SCO4242 Membrane protein in Streptomyces coelicolor

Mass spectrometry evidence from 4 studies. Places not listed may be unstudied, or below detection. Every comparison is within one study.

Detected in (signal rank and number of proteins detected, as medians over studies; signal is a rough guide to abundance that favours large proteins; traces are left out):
• cultured cells | #800 of 1700 (4 studies, 740 to 1400)

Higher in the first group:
• strain 2H1I vs wild type, in Streptomyces coelicolor colonies grown on SFM agar: 2.1-fold (n=3)
• strain 9H1A vs wild type, in Streptomyces coelicolor colonies grown on SFM agar: 2.1-fold (n=3)

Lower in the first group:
• 65 h vs 33 h after inoculation (after vs before phosphate depletion), in mycelium of Streptomyces coelicolor M1152 from batch fermentations: 2.1-fold (n=3)
• atrA overexpression vs empty vector, both in scbA deletion strain, 27 h, in Streptomyces coelicolor A3(2) scbA deletion strains grown on solid 79NG medium: 2.2-fold (n=3)